PC 23:0_18:2

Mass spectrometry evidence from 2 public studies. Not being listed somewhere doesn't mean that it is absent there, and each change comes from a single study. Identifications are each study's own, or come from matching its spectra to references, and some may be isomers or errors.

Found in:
- ear skin (Mus musculus)  2 studies
- aerial parts (Oryza sativa)  1 study
- aerial parts (Solanum melongena)  1 study

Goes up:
- Spade vs wild type at 4 weeks [ear skin of mice at 4 weeks of age]: 1.8x (n=3)
- Spade vs wild type at 8 weeks [ear skin of mice at 8 weeks of age]: 1.5x (n=4)